**Metabolites identified in roots of uninoculated melon (Cucumis melo) seedlings**

Melon seeds were germinated for 5 days without any bacterial inoculant, and the seedling roots, pooled over root positions, were analysed by LC-MS/MS. These roots are the untreated controls in a study of how Bacillus and Pseudomonas strains promote seed germination. Compounds were named by matching fragment spectra to reference libraries, so only a small subset of the root metabolome is covered.

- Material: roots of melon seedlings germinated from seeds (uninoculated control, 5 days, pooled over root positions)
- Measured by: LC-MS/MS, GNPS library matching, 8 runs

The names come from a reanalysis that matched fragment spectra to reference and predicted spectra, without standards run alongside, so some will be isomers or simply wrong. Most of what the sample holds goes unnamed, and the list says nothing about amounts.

name	runs_seen_in
Lumichrome	8/8
Pantothenic acid	8/8
Dihydrocucurbitacin B	3/8
Trp-Pro	3/8
gamma-Glutamylalanine	2/8
Loliolide	2/8
Tyrosyl-proline	2/8

Dihydrocucurbitacin B is a cucurbitacin, one of the bitter triterpenoids characteristic of the gourd family to which melon belongs. Loliolide is a monoterpenoid lactone formed from carotenoid breakdown, and lumichrome is a degradation product of riboflavin. Several small dipeptides, including Trp-Pro, Tyr-Pro and gamma-glutamylalanine, were also matched.